# Cytoplasmic FMR1-interacting protein (CYFIP2), Sus scrofa

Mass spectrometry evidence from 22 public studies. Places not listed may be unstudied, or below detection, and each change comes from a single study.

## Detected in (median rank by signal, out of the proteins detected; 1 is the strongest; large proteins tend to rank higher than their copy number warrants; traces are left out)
cerebral cortex | rank 400 of 4600 (1 study)
caudate nucleus | rank 430 of 5100 (1 study)
anterior pituitary cells | rank 490 of 6400 (1 study)
stomach fundus | rank 460 of 2400 (1 study)
lung | rank 800 of 4600 (1 study)
peripheral blood mononuclear cells | rank 710 of 2800 (1 study)
granulosa cells | rank 1000 of 4300 (1 study)
IPEC-J2 cells | rank 740 of 2000 (1 study)
pituitary gland | rank 1400 of 6400 (1 study)
IPEC-J2 cells (Sus scrofa with Salmonella enterica) | rank 810 of 2100 (1 study)
lung | rank 1300 of 4200 (2 studies, 1200 to 1300)
endometrium | rank 1500 of 5100 (1 study)
stomach pylorus | rank 1200 of 3000 (1 study)
distal colon | rank 1200 of 3200 (1 study)
kidney | rank 1200 of 3300 (1 study)
cecum | rank 1300 of 3500 (1 study)
proximal colon | rank 1300 of 3500 (1 study)
liver | rank 1800 of 5600 (1 study)
glomerulus | rank 900 of 1400 (1 study)
jejunum | rank 910 of 1300 (1 study)
lung lower lobe | rank 1500 of 3200 (1 study)
pancreas | rank 2100 of 6500 (2 studies, 1900 to 2300)
jejunum | rank 1700 of 3500 (1 study)
lung upper lobe | rank 1600 of 2900 (1 study)
duodenum | rank 1800 of 3500 (1 study)
right atrium | rank 2200 of 5200 (1 study)
airway leukocytes | rank 1500 of 2400 (1 study)
longissimus dorsi muscle | rank 2200 of 5100 (1 study)
right ventricle | rank 2400 of 5000 (1 study)
pancreatic ductal organoids | rank 3100 of 8300 (1 study)
ileum | rank 2000 of 3300 (1 study)
left atrium | rank 2600 of 5200 (1 study)
left ventricle | rank 2700 of 5000 (1 study)

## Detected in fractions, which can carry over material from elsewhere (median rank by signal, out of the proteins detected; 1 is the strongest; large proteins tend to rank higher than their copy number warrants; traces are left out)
kidney, cytosol | rank 400 of 1600 (1 study)